Cricetulus griseus Peroxiredoxin-2 (I79_008337)

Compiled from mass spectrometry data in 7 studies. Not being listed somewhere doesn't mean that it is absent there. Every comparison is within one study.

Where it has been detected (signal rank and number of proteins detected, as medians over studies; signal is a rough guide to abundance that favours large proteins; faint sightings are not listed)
CHO-K1 cells	no. 430 of 3000 (5 studies, 62 to 490)
CHO-K1GS cells	no. 1200 of 4700 (1 study)

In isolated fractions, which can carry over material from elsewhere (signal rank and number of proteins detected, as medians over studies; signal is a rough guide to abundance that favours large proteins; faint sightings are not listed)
CHO cells, culture medium	no. 51 of 1400 (1 study)
CHO cells, subcellular fractions pooled	no. 270 of 4600 (1 study)

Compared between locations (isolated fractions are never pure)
Cricetulus griseus CHO-K1 cells; small extracellular vesicles vs microvesicles, late death phase: quantified only in EV late death (n=2)